== WG repeat-containing protein (PA14_16330), Pseudomonas aeruginosa [A0A0H2ZF28] ==

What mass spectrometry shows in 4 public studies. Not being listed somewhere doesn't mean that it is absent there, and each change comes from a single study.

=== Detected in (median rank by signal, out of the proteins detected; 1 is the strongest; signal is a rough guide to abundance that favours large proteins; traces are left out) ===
pellicle biofilm — #1300 of 1800 (1 study)

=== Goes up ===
Pseudomonas aeruginosa UCBPP-PA14 cells in MOPS minimal medium; nutrient-replete growth vs 48 h nitrogen starvation: 2.8× (n=4)
Pseudomonas aeruginosa PA14 liquid cultures; 3 h vs 1 h of growth: 1.7× (n=4)

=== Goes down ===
Pseudomonas aeruginosa PA14 cells grown in metal-replete chemically defined medium; 10 µM calprotectin vs untreated: 1.7× (n=5)